## Rattus norvegicus Fam131b Protein FAM131B [Q568Z1]

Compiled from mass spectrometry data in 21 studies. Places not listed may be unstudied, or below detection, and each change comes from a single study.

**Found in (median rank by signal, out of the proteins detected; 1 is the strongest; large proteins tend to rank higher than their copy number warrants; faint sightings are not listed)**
- cerebellum molecular layer: no. 1700 of 5100 (1 study)
- brain: no. 1700 of 3900 (3 studies, 1500 to 2700)
- frontal cortex: no. 2300 of 5800 (2 studies, 2100 to 2600)
- spinal cord: no. 2500 of 6200 (3 studies, 960 to 4100)
- hippocampus: no. 2600 of 5600 (5 studies, 2300 to 3200)
- cerebellar white matter: no. 2500 of 4900 (1 study)
- nucleus accumbens: no. 2700 of 5900 (2 studies, 2100 to 3400)
- medial amygdala: no. 2400 of 4500 (1 study)
- medial prefrontal cortex: no. 2500 of 4500 (1 study)
- lateral septum: no. 2300 of 3800 (1 study)
- neocortex: no. 2200 of 3300 (1 study)
- trigeminal ganglion: no. 2700 of 4800 (1 study)

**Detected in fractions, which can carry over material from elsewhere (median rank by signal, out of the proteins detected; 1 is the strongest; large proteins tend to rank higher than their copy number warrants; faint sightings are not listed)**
- frontal cortex, synaptosomes: no. 2000 of 6700 (1 study)

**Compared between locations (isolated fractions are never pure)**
- Rattus norvegicus brain | synaptic vesicle fraction vs synaptosome fraction | 2.8-fold lower (n=3)